## OS9 Protein OS-9 homolog in Arabidopsis thaliana

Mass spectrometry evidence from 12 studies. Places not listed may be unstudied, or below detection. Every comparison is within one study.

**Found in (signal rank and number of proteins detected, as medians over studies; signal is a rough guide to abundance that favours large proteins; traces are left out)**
- seedling | #2300 of 5800 (3 studies, 2100 to 3300)
- whole plant | #3300 of 10000 (1 study)
- mature pollen | #2200 of 3700 (1 study)
- seed | #4600 of 7800 (1 study)
- root | #4800 of 7300 (2 studies, 4100 to 5600)

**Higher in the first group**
- dry seeds of Arabidopsis thaliana; YFP-AFP2 overexpression vs dwa1 dwa2 double mutant, both in dwa1 dwa2 background: quantified only in YFP-AFP2 dwa1 dwa2 (n=3)
- leaves of 28-day-old Arabidopsis thaliana plants; pNHP1 line vs wild type: 1.8-fold (n=3)
- leaves of 28-day-old Arabidopsis thaliana plants; pNHP2 line vs wild type: 2.2-fold (n=3)
- Arabidopsis thaliana plants; nitrogen starvation vs control with nitrogen, in atg5 knockout: quantified only in atg5 N starvation (n=4)
- Arabidopsis thaliana plants; nitrogen starvation vs control with nitrogen, in atg7 knockout: 2.7-fold (n=4)
- Arabidopsis thaliana plants; nitrogen starvation vs control with nitrogen, in atg8 nine-gene mutant: 2.8-fold (n=4)

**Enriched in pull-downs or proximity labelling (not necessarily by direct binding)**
- anti-GFP pull-downs from nuclear extracts of induced inflorescences of Arabidopsis thaliana pSPL:SPL-GFP pAP1:AP1-GR ap1 cal plants at 9 days after induction vs nuclear extracts of induced inflorescences of Arabidopsis thaliana pSPL:SPL-GFP pAP1:AP1-GR ap1 cal plants at 9 days after induction; SPL-GFP anti-GFP pull-down vs input: quantified only in SPL-GFP IP (n=4)